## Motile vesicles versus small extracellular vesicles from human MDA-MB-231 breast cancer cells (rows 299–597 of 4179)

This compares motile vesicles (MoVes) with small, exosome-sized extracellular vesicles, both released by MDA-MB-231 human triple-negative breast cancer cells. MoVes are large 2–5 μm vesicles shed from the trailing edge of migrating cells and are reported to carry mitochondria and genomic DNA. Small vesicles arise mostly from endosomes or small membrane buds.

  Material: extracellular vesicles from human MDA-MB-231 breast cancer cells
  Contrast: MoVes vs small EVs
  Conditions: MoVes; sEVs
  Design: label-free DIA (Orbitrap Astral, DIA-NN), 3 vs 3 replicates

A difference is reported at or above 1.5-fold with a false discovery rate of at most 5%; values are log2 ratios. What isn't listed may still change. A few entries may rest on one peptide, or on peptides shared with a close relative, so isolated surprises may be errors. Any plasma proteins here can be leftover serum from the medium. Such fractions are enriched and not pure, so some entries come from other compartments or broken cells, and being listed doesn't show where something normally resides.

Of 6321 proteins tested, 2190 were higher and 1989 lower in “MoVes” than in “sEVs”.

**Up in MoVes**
gene	accession	log2_fold_change	replicates_agreeing	q
DLST	P36957	+7.1	3/3	1e-09
COA6	Q5JTJ3	+7.1	3/3	1e-06
MRPL43	Q8N983	+7.1	3/3	3e-07
HCCS	P53701	+7.1	3/3	9e-08
ECI1	P42126	+7.1	3/3	1e-09
ATP5PO	P48047	+7.0	3/3	2e-09
NNT	Q13423	+7.0	3/3	3e-08
ATP5F1A	P25705	+7.0	3/3	2e-09
SFXN3	Q9BWM7	+7.0	3/3	1e-08
MPC2	O95563	+7.0	3/3	2e-07
MRPL3	P09001	+7.0	3/3	4e-08
SLC25A11	Q02978	+6.9	3/3	3e-08
MRPL55	Q7Z7F7	+6.9	3/3	6e-06
CYCS	P99999	+6.9	3/3	5e-09
ATP5MF	P56134	+6.9	3/3	3e-06
TMEM11	P17152	+6.9	3/3	2e-07
DLD	P09622	+6.9	3/3	1e-06
GLUD1	P00367	+6.9	3/3	2e-09
NDUFA4	O00483	+6.9	3/3	3e-08
NDUFV2	P19404	+6.8	3/3	3e-08
TIMM50	Q3ZCQ8	+6.8	3/3	3e-09
CHCHD3	Q9NX63	+6.8	3/3	1e-09
NDUFA9	Q16795	+6.8	3/3	2e-06
FAM162A	Q96A26	+6.8	3/3	1e-05
SAMM50	Q9Y512	+6.8	3/3	5e-05
EMC6	Q9BV81	+6.8	3/3	2e-09
MRPS7	Q9Y2R9	+6.7	3/3	4e-08
MTX2	O75431	+6.7	3/3	4e-09
MRPS35	P82673	+6.7	3/3	3e-06
SLC25A12	O75746	+6.7	3/3	5e-08
ROMO1	P60602	+6.7	3/3	8e-07
MRPL10	Q7Z7H8	+6.7	3/3	2e-08
SLC35A4	L0R6Q1	+6.7	3/3	2e-06
DNAJC11	Q9NVH1	+6.7	3/3	2e-06
CNPY2	Q9Y2B0	+6.7	3/3	4e-08
NDUFS2	O75306	+6.6	3/3	6e-08
COX7A2	P14406	+6.6	3/3	3e-09
PTGS2	P35354	+6.6	3/3	5e-06
ELOVL1	Q9BW60	+6.6	3/3	8e-08
IKBIP	Q70UQ0	+6.6	3/3	4e-09
NDUFS7	O75251	+6.6	3/3	3e-09
MRPL47	Q9HD33	+6.6	3/3	3e-07
SQOR	Q9Y6N5	+6.6	3/3	1e-09
DAD1	P61803	+6.6	3/3	3e-08
TIMM10	P62072	+6.6	3/3	2e-07
PRDX3	P30048	+6.5	3/3	1e-09
DAP3	P51398	+6.5	3/3	3e-08
MRPS15	P82914	+6.5	3/3	4e-07
MRPL23	Q16540	+6.5	3/3	3e-09
TMEM14C	Q9P0S9	+6.5	3/3	1e-08
FAM136A	Q96C01	+6.5	3/3	4e-07
SEC61B	P60468	+6.5	3/3	7e-09
NDUFS3	O75489	+6.5	3/3	1e-09
IFI27L2	Q9H2X8	+6.4	3/3	2e-05
NDUFA10	O95299	+6.4	3/3	3e-08
TOMM22	Q9NS69	+6.4	3/3	4e-05
SSR1	P43307	+6.4	3/3	1e-07
MDH2	P40926	+6.4	3/3	1e-09
MRPL17	Q9NRX2	+6.4	3/3	9e-08
TIMM9	Q9Y5J7	+6.4	3/3	9e-08
ECHS1	P30084	+6.4	3/3	1e-09
MRPL12	P52815	+6.4	3/3	1e-09
SDHB	P21912	+6.4	3/3	4e-09
ATP5MG	O75964	+6.4	3/3	0.0001
PTDSS1	P48651	+6.3	3/3	7e-08
AK2	P54819	+6.3	3/3	3e-09
EMC7	Q9NPA0	+6.3	3/3	1e-05
MRPL21	Q7Z2W9	+6.3	3/3	7e-09
CPOX	P36551	+6.3	3/3	1e-08
DNAJB12	Q9NXW2	+6.3	3/3	0.0005
CALR	P27797	+6.3	3/3	8e-09
MRPL44	Q9H9J2	+6.3	3/3	2e-06
HSPE1	P61604	+6.3	3/3	2e-08
MAGT1	Q9H0U3	+6.2	3/3	6e-08
SLIRP	Q9GZT3	+6.2	3/3	2e-09
MRPL41	Q8IXM3	+6.2	3/3	5e-08
MANF	P55145	+6.2	3/3	3e-09
ETFDH	Q16134	+6.2	3/3	1e-07
AGPS	O00116	+6.2	3/3	4e-09
MRPL4	Q9BYD3	+6.2	3/3	2e-08
TMTC3	Q6ZXV5	+6.2	3/3	3e-08
GLRX5	Q86SX6	+6.2	3/3	5e-08
TMEM43	Q9BTV4	+6.1	3/3	2e-09
MRPS18B	Q9Y676	+6.1	3/3	2e-07

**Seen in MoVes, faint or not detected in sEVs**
gene	protein_id	replicates_detected
PIGBOS1	A0A0B4J2F0	3/3
PXMP4	Q9Y6I8	3/3
BCKDHB	P21953	3/3
OMA1	Q96E52	3/3
NDUFA7	O95182	3/3
TDRKH	Q9Y2W6	3/3
COX17	Q14061	3/3
PET100	P0DJ07	3/3
PNPLA4	P41247	3/3
TOMM7	Q9P0U1	3/3
FAM241A	Q8N8J7	3/3
COQ10A	Q96MF6	3/3
UST	Q9Y2C2	3/3
SDR39U1	Q9NRG7	3/3
PEX3	P56589	3/3
TRPV4	Q9HBA0	3/3
CERS4	Q9HA82	3/3
COX6A1	P12074	3/3
MPV17	P39210	3/3
TBC1D20	Q96BZ9	3/3
SLC25A17	O43808	3/3
LONP2	Q86WA8	3/3
ATPSCKMT	Q6P4H8	3/3
PIGG	Q5H8A4	3/3
SLC25A14	O95258	3/3
THEM4	Q5T1C6	3/3
PET117	Q6UWS5	3/3
SFXN5	Q8TD22	3/3
MT-ATP8	P03928	3/3
SLC25A28	Q96A46	3/3
MRPL14	Q6P1L8	3/3
MTERF1	Q99551	3/3
BCKDK	O14874	3/3
LYRM7	Q5U5X0	3/3
DIPK1B	Q5VUD6	3/3
SLC25A21	Q9BQT8	3/3
MRPS18C	Q9Y3D5	3/3
PDP2	Q9P2J9	3/3
CISD3	P0C7P0	3/3
CERS5	Q8N5B7	3/3
XKR7	Q5GH72	3/3
FDX1	P10109	3/3
SLC16A1	P53985	3/3
MCEE	Q96PE7	3/3
PEX2	P28328	3/3
SLC35B4	Q969S0	3/3
MRPL32	Q9BYC8	3/3
CEBPZOS	A8MTT3	3/3
TMEM69	Q5SWH9	3/3
DNLZ	Q5SXM8	3/3
NGRN	Q9NPE2	3/3
MIX23	Q4VC31	3/3
IMMP1L	Q96LU5	3/3
MOCS1	Q9NZB8	3/3
PON3	Q15166	3/3
FHIT	P49789	3/3
CNPY4	Q8N129	3/3
CRLS1	Q9UJA2	3/3
MANEA	Q5SRI9	3/3
PEX10	O60683	3/3
PRSS8	Q16651	3/3
ARG2	P78540	3/3
GLP2R	O95838	3/3
TSPO	P30536	3/3
CRELD2	Q6UXH1	3/3
SLC25A42	Q86VD7	3/3
TMEM18	Q96B42	3/3
LIAS	O43766	3/3
SLC25A35	Q3KQZ1	3/3
IMMP2L	Q96T52	3/3
B3GALNT2	Q8NCR0	3/3
HMGCR	P04035	3/3
PHTF2	Q8N3S3	3/3
ACAD11	Q709F0	3/3
MFSD3	Q96ES6	3/3
LIPT1	Q9Y234	3/3
ACP5	P13686	3/3
PIGH	Q14442	3/3
ICMT	O60725	3/3
SMIM26	A0A096LP01	3/3
MBOAT1	Q6ZNC8	3/3
RMDN2	Q96LZ7	3/3
ECHDC3	Q96DC8	3/3

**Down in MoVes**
gene	accession	log2_fold_change	replicates_agreeing	q
HDGFL2	Q7Z4V5	-3.5	2/2	0.0004
EDIL3	O43854	-3.5	3/3	6e-09
RNF19B	Q6ZMZ0	-3.4	3/3	0.001
COL6A3	P12111	-3.4	3/3	5e-07
THBS1	P07996	-3.4	3/3	4e-08
SRSF3	P84103	-3.4	3/3	4e-07
MVB12B	Q9H7P6	-3.4	2/2	7e-06
HTRA1	Q92743	-3.4	3/3	2e-07
PPP1R8	Q12972	-3.4	2/2	5e-05
LAMA5	O15230	-3.4	3/3	1e-08
CLDN12	P56749	-3.4	3/3	1e-05
MTA2	O94776	-3.3	3/3	3e-08
PTX3	P26022	-3.3	3/3	1e-07
RIOX2	Q8IUF8	-3.3	3/3	5e-06
BMP4	P12644	-3.3	2/2	0.007
NCL	P19338	-3.3	3/3	1e-08
SUSD3	Q96L08	-3.3	3/3	7e-06
JMJD6	Q6NYC1	-3.3	3/3	3e-06
SMARCC2	Q8TAQ2	-3.3	2/2	0.0002
FIP1L1	Q6UN15	-3.3	2/2	0.005
CTSF	Q9UBX1	-3.3	3/3	1e-06
ADAMTS15	Q8TE58	-3.2	3/3	3e-06
SRRT	Q9BXP5	-3.2	3/3	8e-08
KCMF1	Q9P0J7	-3.2	2/2	0.003
PRPF40A	O75400	-3.2	3/3	9e-07
DEK	P35659	-3.2	3/3	6e-06
MSH3	P20585	-3.2	2/2	0.0001
NID1	P14543	-3.2	2/2	0.0001
SNRNP40	Q96DI7	-3.2	3/3	1e-07
THSD4	Q6ZMP0	-3.2	3/3	2e-07
DCAF13	Q9NV06	-3.2	3/3	0.0003
PMEPA1	Q969W9	-3.2	3/3	0.0002
H3C15	Q71DI3	-3.2	3/3	1e-07
LIPG	Q9Y5X9	-3.2	3/3	0.0009
NFYB	P25208	-3.1	2/2	0.0003
EFNB2	P52799	-3.1	3/3	5e-05
NOP2	P46087	-3.1	3/3	4e-07
TGFBI	Q15582	-3.1	3/3	2e-07
RCC1	P18754	-3.1	3/3	4e-06
ZDHHC8	Q9ULC8	-3.1	3/3	0.0008
H2BK1	A0A2R8Y619	-3.1	2/2	6e-06
SECTM1	Q8WVN6	-3.1	3/3	2e-06
PARP1	P09874	-3.1	3/3	9e-09
PRPF19	Q9UMS4	-3.1	3/3	6e-09
RNPS1	Q15287	-3.1	2/2	0.001
PDCD6	O75340	-3.0	3/3	9e-08
CSPG4	Q6UVK1	-3.0	3/3	7e-06
RRAD	P55042	-3.0	3/3	0.0001
IMP3	Q9NV31	-3.0	3/3	0.0002
MED20	Q9H944	-3.0	2/2	0.0009
THRAP3	Q9Y2W1	-3.0	3/3	0.0002
RNMT	O43148	-3.0	3/3	3e-05
COL12A1	Q99715	-3.0	3/3	9e-09
UTP25	Q68CQ4	-3.0	2/2	0.0003
INTS11	Q5TA45	-3.0	2/2	3e-05
COMP	P49747	-3.0	3/3	5e-07
MITD1	Q8WV92	-3.0	3/3	4e-08
RTF1	Q92541	-3.0	3/3	5e-06
LSR	Q86X29	-3.0	3/3	5e-07
VRK1	Q99986	-2.9	3/3	3e-07
GPX3	P22352	-2.9	3/3	0.0001
TSG101	Q99816	-2.9	3/3	3e-08
MAMDC2	Q7Z304	-2.9	3/3	1e-07
NOLC1	Q14978	-2.9	3/3	0.0002
TNFRSF10D	Q9UBN6	-2.9	3/3	1e-06
RALY	Q9UKM9	-2.9	3/3	1e-07
SSRP1	Q08945	-2.9	3/3	3e-08
SMARCE1	Q969G3	-2.9	3/3	2e-05
SRPX	P78539	-2.9	3/3	9e-07
SMARCA4	P51532	-2.9	3/3	2e-07
DHX9	Q08211	-2.9	3/3	3e-08
PRKDC	P78527	-2.9	3/3	6e-09
HNRNPUL2	Q1KMD3	-2.9	3/3	9e-06
SERINC5	Q86VE9	-2.9	3/3	2e-07
BROX	Q5VW32	-2.8	3/3	6e-08
NOL6	Q9H6R4	-2.8	3/3	0.001
SUPT16H	Q9Y5B9	-2.8	3/3	8e-08
RIOX1	Q9H6W3	-2.8	3/3	0.001
VPS28	Q9UK41	-2.8	3/3	8e-08
CCDC80	Q76M96	-2.8	3/3	2e-06
F10	P00742	-2.8	3/3	1e-05
SUB1	P53999	-2.8	3/3	4e-08
PSIP1	O75475	-2.8	2/2	0.0002
RRP9	O43818	-2.8	3/3	2e-06

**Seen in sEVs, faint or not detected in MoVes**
gene	accession	replicates_detected
DDX55	Q8NHQ9	3/3
PDGFD	Q9GZP0	3/3
OMD	Q99983	3/3
CYSRT1	A8MQ03	3/3
MFAP2	P55001	3/3
ADIPOR1	Q96A54	3/3
NCOR1	O75376	3/3
MFAP1	P55081	3/3
WDR25	Q64LD2	3/3
ADGRL1	O94910	3/3
SLC38A5	Q8WUX1	3/3
PPIG	Q13427	3/3
EVPL	Q92817	3/3
PRICKLE3	O43900	3/3
RBM3	P98179	3/3
CWC15	Q9P013	3/3
POLB	P06746	3/3
TMEM154	Q6P9G4	3/3
RPS6KA5	O75582	3/3
BTN2A2	Q8WVV5	3/3
ZNF517	Q6ZMY9	3/3
PLEK	P08567	3/3
ELOA	Q14241	3/3
FAM168B	A1KXE4	3/3
AKR1C8	Q5T2L2	3/3
GINS3	Q9BRX5	3/3
CLDN2	P57739	3/3
CDK12	Q9NYV4	3/3
MNAT1	P51948	3/3
HIVEP2	P31629	3/3
PPAN	Q9NQ55	3/3
DAPK2	Q9UIK4	3/3
CLK1	P49759	3/3
MAF1	Q9H063	3/3
SPN	P16150	3/3
MORF4L1	Q9UBU8	3/3
REPIN1	Q9BWE0	3/3
MEF2D	Q14814	3/3
CTCF	P49711	3/3
SP1	P08047	3/3
MAFF	Q9ULX9	3/3
SLC49A3	Q6UXD7	3/3
SH3RF2	Q8TEC5	3/3
RMI1	Q9H9A7	3/3
DDIT4	Q9NX09	3/3
SLC36A4	Q6YBV0	3/3
PNO1	Q9NRX1	3/3
TAF4	O00268	3/3